RPS5 Ribosomal protein S5, Equus caballus

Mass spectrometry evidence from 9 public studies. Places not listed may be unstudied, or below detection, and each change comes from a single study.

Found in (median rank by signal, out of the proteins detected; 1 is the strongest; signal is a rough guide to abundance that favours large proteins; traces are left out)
- articular cartilage; #330 of 3000 (1 study)
- myofibroblasts; #550 of 3200 (1 study)
- superficial digital flexor tendon; #770 of 4600 (1 study)
- common digital extensor tendon; #770 of 3800 (1 study)
- deep digital flexor tendon; #830 of 3900 (1 study)
- right ventricle; #910 of 4600 (1 study)
- yolk sac fluid; #420 of 660 (1 study)
- synovial fluid; #450 of 670 (1 study)
- endometrium; #800 of 2000 (1 study)
- left ventricle; #1300 of 3600 (2 studies, 870 to 1800)
- right atrium; #1400 of 3900 (2 studies, 1000 to 1800)
- left atrium; #1600 of 3100 (3 studies, 1100 to 1900)